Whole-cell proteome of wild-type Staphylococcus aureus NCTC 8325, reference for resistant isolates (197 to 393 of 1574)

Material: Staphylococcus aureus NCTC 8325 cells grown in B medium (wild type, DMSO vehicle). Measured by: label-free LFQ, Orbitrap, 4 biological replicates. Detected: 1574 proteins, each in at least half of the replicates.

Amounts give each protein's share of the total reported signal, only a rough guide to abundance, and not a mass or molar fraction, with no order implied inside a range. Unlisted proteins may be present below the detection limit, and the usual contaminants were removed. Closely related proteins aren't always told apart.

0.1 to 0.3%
• ahpF (Alkyl hydroperoxide reductase subunit F)
• alaS (Alanine--tRNA ligase)
• asp23 (Alkaline shock protein 23)
• clpB (Chaperone protein ClpB)
• clpX (ATP-dependent Clp protease ATP-binding subunit ClpX)
• ddl (D-alanine--D-alanine ligase)
• deoC (Deoxyribose-phosphate aldolase)
• esxA (Type VII secretion system extracellular protein A)
• fabH (Beta-ketoacyl-[acyl-carrier-protein] synthase III)
• gpmI (2,3-bisphosphoglycerate-independent phosphoglycerate mutase)
• greA (Transcription elongation factor GreA)
• hemL2 (Glutamate-1-semialdehyde 2,1-aminomutase 2)
• hutU (Urocanate hydratase)
• leuS (Leucine--tRNA ligase)
• ndk (Nucleoside diphosphate kinase)
• pfkA (ATP-dependent 6-phosphofructokinase)
• rplN (Large ribosomal subunit protein uL14)
• SAOUHSC_00153 (Alpha-keto-acid decarboxylase)
• SAOUHSC_00228 (Glycosyltransferase family 2 protein)
• SAOUHSC_00851 (Iron-sulfur cluster assembly SufBD family protein SAOUHSC_00851)
• SAOUHSC_00891 (Putative peptidyl-prolyl cis-trans isomerase)
• SAOUHSC_01392 (ABC transporter, ATP-binding protein, putative)
• SAOUHSC_01797 (DNA polymerase)
• SAOUHSC_01810 (NADP-dependent malic enzyme, putative)
• SAOUHSC_01867 (D-alanine aminotransferase)
• SAOUHSC_02150 (Thioredoxin family protein)
• SAOUHSC_02582 (Putative formate dehydrogenase SAOUHSC_02582)
• secA1 (Protein translocase subunit SecA 1)
• ychF (Ribosome-binding ATPase YchF)

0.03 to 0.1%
• argF (Ornithine carbamoyltransferase)
• aspS (Aspartate--tRNA ligase)
• atpF (ATP synthase subunit b)
• atpG (ATP synthase gamma chain)
• atpH (ATP synthase subunit delta)
• betA (Oxygen-dependent choline dehydrogenase)
• bipA (Large ribosomal subunit assembly factor BipA)
• carB (Carbamoyl phosphate synthase large chain)
• cdr (Coenzyme A disulfide reductase)
• cgoX (Coproporphyrinogen III oxidase)
• chdC (Coproheme decarboxylase)
• clpL (ATP-dependent Clp protease ATP-binding subunit ClpL)
• cntA (Metal-staphylopine-binding protein CntA)
• cpfC (Coproporphyrin III ferrochelatase)
• cspA (Cold shock protein CspA)
• cysS (Cysteine--tRNA ligase)
• def (Peptide deformylase)
• dltA (D-alanine--D-alanyl carrier protein ligase)
• dltC (D-alanyl carrier protein)
• dltD (Protein DltD)
• ebpS (Elastin-binding protein EbpS)
• essG (Type VII secretion system protein EsaG)
• fabI (Enoyl-[acyl-carrier-protein] reductase [NADPH] FabI)
• fbp (Fructose-1,6-bisphosphatase class 3)
• femB (Aminoacyltransferase FemB)
• femX (Lipid II:glycine glycyltransferase)
• ffh (Signal recognition particle protein)
• fmt (Methionyl-tRNA formyltransferase)
• fumC (Fumarate hydratase class II)
• glyA (Serine hydroxymethyltransferase)
• gpsA (Glycerol-3-phosphate dehydrogenase [NAD(P)+])
• gpsB (Cell cycle protein GpsB)
• grpE (Protein GrpE)
• gtaB (UTP--glucose-1-phosphate uridylyltransferase)
• gyrA (DNA gyrase subunit A)
• gyrB (DNA gyrase subunit B)
• hchA (Protein/nucleic acid deglycase HchA)
• hemB (Delta-aminolevulinic acid dehydratase)
• hemE (Uroporphyrinogen decarboxylase)
• hslO (33 kDa chaperonin)
• hslU (ATP-dependent protease ATPase subunit HslU)
• hutI (Imidazolonepropionase)
• infA (Translation initiation factor IF-1)
• infC (Translation initiation factor IF-3)
• isaB (Immunodominant staphylococcal antigen B)
• lepA (Elongation factor 4)
• luxS (S-ribosylhomocysteine lyase)
• metK (S-adenosylmethionine synthase)
• msrB (Peptide methionine sulfoxide reductase MsrB)
• murA (UDP-N-acetylglucosamine 1-carboxyvinyltransferase)
• murD (UDP-N-acetylmuramoylalanine--D-glutamate ligase)
• murG (UDP-N-acetylglucosamine--N-acetylmuramyl-(pentapeptide) pyrophosphoryl-undecaprenol N-acetylglucosamine transferase)
• nadE (NH(3)-dependent NAD(+) synthetase)
• nagD (Acid sugar phosphatase)
• nfo (Probable endonuclease 4)
• nusA (Transcription termination/antitermination protein NusA)
• nusG (Transcription termination/antitermination protein NusG)
• obg (GTPase Obg)
• panB (3-methyl-2-oxobutanoate hydroxymethyltransferase)
• pheT (Phenylalanine--tRNA ligase beta subunit)
• prfA (Peptide chain release factor 1)
• proS (Proline--tRNA ligase)
• prsA (Foldase protein PrsA)
• psuG (Pseudouridine-5'-phosphate glycosidase)
• ptsG (PTS system glucose-specific EIICBA component)
• purA (Adenylosuccinate synthetase)
• purB (Adenylosuccinate lyase)
• purH (Bifunctional purine biosynthesis protein PurH)
• pyrH (Uridylate kinase)
• recA (Protein RecA)
• rho (Transcription termination factor Rho)
• rnj2 (Ribonuclease J 2)
• rplP (Large ribosomal subunit protein uL16)
• rplR (Large ribosomal subunit protein uL18)
• rplS (Large ribosomal subunit protein bL19)
• rpmE2 (Large ribosomal subunit protein bL31B)
• rpoE (Probable DNA-directed RNA polymerase subunit delta)
• rpoZ (DNA-directed RNA polymerase subunit omega)
• rpsL (Small ribosomal subunit protein uS12)
• rpsQ (Small ribosomal subunit protein uS17)
• rpsR (Small ribosomal subunit protein bS18)
• rpsT (Small ribosomal subunit protein bS20)
• rsbW (Serine-protein kinase RsbW)
• SAOUHSC_00067 (L-lactate permease)
• SAOUHSC_00074 (Periplasmic binding protein, putative)
• SAOUHSC_00086 (Diacetyl reductase [(S)-acetoin forming])
• SAOUHSC_00113 (Aldehyde-alcohol dehydrogenase)
• SAOUHSC_00196 (enoyl-CoA hydratase)
• SAOUHSC_00197 (Glutaryl-CoA dehydrogenase)
• SAOUHSC_00253 (Uncharacterized protein)
• SAOUHSC_00369 (DNA-binding protein)
• SAOUHSC_00405 (Uncharacterized lipoprotein SAOUHSC_00405)
• SAOUHSC_00437 (Uncharacterized protein)
• SAOUHSC_00467 (Pur operon repressor)
• SAOUHSC_00553 (3-hexulose-6-phosphate synthase)
• SAOUHSC_00562 (pyridoxal kinase)
• SAOUHSC_00655 (DhaK domain-containing protein)
• SAOUHSC_00656 (phosphoenolpyruvate--glycerone phosphotransferase)
• SAOUHSC_00717 (DM13 domain-containing protein)
• SAOUHSC_00743 (ribonucleoside-diphosphate reductase)
• SAOUHSC_00785 (Thioredoxin reductase)
• SAOUHSC_00848 (Fe-S cluster assembly protein SufD)
• SAOUHSC_00849 (Cysteine desulfurase)
• SAOUHSC_00875 (Type II NADH:quinone oxidoreductase)
• SAOUHSC_00879 (Leucine aminopeptidase 3, chloroplastic)
• SAOUHSC_00963 (Lipoate--protein ligase)
• SAOUHSC_01054 (UPF0637 protein SAOUHSC_01054)
• SAOUHSC_01145 (Penicillin-binding protein 1)
• SAOUHSC_01158 (DivIVA domain-containing protein)
• SAOUHSC_01180 (Lipoprotein)
• SAOUHSC_01192 (Uncharacterized protein)
• SAOUHSC_01275 (Aquaporin family protein)
• SAOUHSC_01362 (Tautomerase)
• SAOUHSC_01433 (DegV family protein)
• SAOUHSC_01436 (Bacilliredoxin SAOUHSC_01436)
• SAOUHSC_01438 (Scaffold protein Nfu/NifU N-terminal domain-containing protein)
• SAOUHSC_01594 (NADP-dependent oxidoreductase domain-containing protein)
• SAOUHSC_01626 (Proline dipeptidase, putative)
• SAOUHSC_01646 (Glucokinase)
• SAOUHSC_01815 (UPF0173 metal-dependent hydrolase SAOUHSC_01815)
• SAOUHSC_01837 (1-acyl-sn-glycerol-3-phosphate acyltransferases domain protein)
• SAOUHSC_01838 (Serine protease HtrA-like)
• SAOUHSC_01846 (Putative long chain fatty acid-CoA ligase VraA)
• SAOUHSC_01852 (Chorismate mutase domain-containing protein)
• SAOUHSC_01854 (Maebl)
• SAOUHSC_01858 (tRNA-binding domain-containing protein)
• SAOUHSC_01860 (Thioredoxin domain-containing protein)
• SAOUHSC_01907 (NADP-dependent oxidoreductase domain-containing protein)
• SAOUHSC_01908 (NERD domain-containing protein)
• SAOUHSC_01968 (HIT domain-containing protein)
• SAOUHSC_01974 (YhaN AAA domain-containing protein)
• SAOUHSC_01999 (thioredoxin-dependent peroxiredoxin)
• SAOUHSC_02133 (Nicotinate phosphoribosyltransferase)
• SAOUHSC_02158 (Aminotransferase class I/classII large domain-containing protein)
• SAOUHSC_02161 (MHC class II analog protein)
• SAOUHSC_02218 (Conserved hypothetical phage protein)
• SAOUHSC_02243 (Uncharacterized leukocidin-like protein 2)
• SAOUHSC_02297 (S1 RNA binding domain protein)
• SAOUHSC_02363 (Putative aldehyde dehydrogenase)
• SAOUHSC_02381 (Ferritin/DPS domain-containing protein)
• SAOUHSC_02409 (Arginase)
• SAOUHSC_02417 (Iron-sulfur cluster carrier protein)
• SAOUHSC_02423 (Probable uridylyltransferase SAOUHSC_02423)
• SAOUHSC_02430 (ABC transporter periplasmic binding protein, putative)
• SAOUHSC_02542 (Molybdopterin molybdenumtransferase)
• SAOUHSC_02549 (Molybdenum ABC transporter, periplasmic molybdate-binding protein)
• SAOUHSC_02554 (Fe/B12 periplasmic-binding domain-containing protein)
• SAOUHSC_02613 (MOSC domain-containing protein)
• SAOUHSC_02650 (Uncharacterized lipoprotein SAOUHSC_02650)
• SAOUHSC_02681 (nitrate reductase (quinone))
• SAOUHSC_02699 (Amino acid ABC transporter substrate-binding protein)
• SAOUHSC_02778 (Uncharacterized oxidoreductase SAOUHSC_02778)
• SAOUHSC_02844 (Alpha/beta hydrolase fold-3 domain-containing protein)
• SAOUHSC_02859 (3-hydroxy-3-methylglutaryl coenzyme A reductase)
• SAOUHSC_02929 (Putative long chain fatty acid-CoA ligase VraA)
• sarR (HTH-type transcriptional regulator SarR)
• scdA (Iron-sulfur cluster repair protein ScdA)
• sdrD (Serine-aspartate repeat-containing protein D)
• sigA (RNA polymerase sigma factor SigA)
• sle1 (N-acetylmuramoyl-L-alanine amidase sle1)
• tarI' (Ribitol-5-phosphate cytidylyltransferase 2)
• tarJ (Ribulose-5-phosphate reductase 1)
• tarL (Teichoic acid ribitol-phosphate polymerase TarL)
• tgt (Queuine tRNA-ribosyltransferase)
• traP (Signal transduction protein TRAP)
• trpS (Tryptophan--tRNA ligase)
• tyrS (Tyrosine--tRNA ligase)
• zwf (Glucose-6-phosphate 1-dehydrogenase)